Title: Small molecules identified in stool from people with inflammatory bowel disease

Stool from people with inflammatory bowel disease, collected over a period of clinical follow-up, was extracted in aqueous methanol and profiled by untargeted liquid chromatography–tandem mass spectrometry. Compounds were named by matching fragment spectra to reference libraries. Inflammatory bowel disease covers Crohn's disease and ulcerative colitis, and gut bacteria shape the bile acids and amino acid products found in stool.

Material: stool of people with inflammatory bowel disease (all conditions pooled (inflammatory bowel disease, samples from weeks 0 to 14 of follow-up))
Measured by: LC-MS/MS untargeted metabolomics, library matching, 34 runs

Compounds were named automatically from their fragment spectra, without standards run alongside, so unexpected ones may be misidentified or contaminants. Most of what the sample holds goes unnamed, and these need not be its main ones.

Glycyl-phenylalanine: found in 27 of 34 runs; Tyrosyl-proline: found in 26 of 34 runs; Asp-Phe: found in 23 of 34 runs; Asparaginyl-phenylalanine: found in 23 of 34 runs; Valylproline: found in 23 of 34 runs; Hypaphorine: found in 19 of 34 runs; Glutamic acid: found in 18 of 34 runs; Arginine: found in 17 of 34 runs; Cholic acid: found in 17 of 34 runs; Serylphenylalanine: found in 17 of 34 runs; Tyrosine: found in 17 of 34 runs; Thr-Phe: found in 16 of 34 runs; N,N'-Diacetylcadaverine: found in 12 of 34 runs; Pantothenic acid: found in 12 of 34 runs; Tetrahydroharman-3-carboxylic acid: found in 12 of 34 runs; Glycocholic acid: found in 11 of 34 runs; 4'-O-Demethyl pantoprazole sulfide: found in 10 of 34 runs; Histidine: found in 9 of 34 runs; N1-Acetylspermidine: found in 9 of 34 runs; Trihydroxycholestanoic acid: found in 9 of 34 runs; Piperine: found in 8 of 34 runs; Valylphenylalanine: found in 8 of 34 runs; Kynurenine: found in 7 of 34 runs; pyroGlu-Pro: found in 7 of 34 runs; Citrulline: found in 6 of 34 runs; Cystine: found in 6 of 34 runs; Gly-Tyr: found in 6 of 34 runs; Jasmonic acid: found in 6 of 34 runs; Methionine: found in 6 of 34 runs; Trp-Gly: found in 6 of 34 runs.
N-Acetylputrescine: found in 5 of 34 runs; Phenylacetylglutamine: found in 5 of 34 runs; 12-Ketolithocholic acid: found in 4 of 34 runs; Glu-Tyr: found in 4 of 34 runs; Glycoursodeoxycholic acid: found in 4 of 34 runs; Met-Phe: found in 4 of 34 runs; N,N'-Diacetylputrescine: found in 4 of 34 runs; N1-Acetylspermine: found in 4 of 34 runs; Thr-Pro: found in 4 of 34 runs; Glycyl-Valine: found in 3 of 34 runs; Met-C4:0: found in 3 of 34 runs; Methionine sulfoxide: found in 3 of 34 runs; Val-Pro-Pro: found in 3 of 34 runs; CAR 2:0: found in 2 of 34 runs; Dexpanthenol: found in 2 of 34 runs; Feruloylputrescine: found in 2 of 34 runs; N-Acetylphenylalanine: found in 2 of 34 runs; Pantoprazole sulfide: found in 2 of 34 runs; Piperolein B: found in 2 of 34 runs; Pro-Val: found in 2 of 34 runs; Tyr-C4:0: found in 2 of 34 runs; Tyrosyl-Valine: found in 2 of 34 runs; Urocanic acid: found in 2 of 34 runs; Val-Trp: found in 2 of 34 runs.

Phenylalanine- and proline-containing dipeptides dominate the most frequently identified compounds, together with amino acids and the primary bile acids cholic and glycocholic acid. Pantoprazole sulfide and its demethylated form are metabolites of a proton-pump inhibitor, so they reflect medication rather than endogenous metabolism. The runs pool samples taken at several time points during follow-up, so many come from the same people rather than from separate individuals.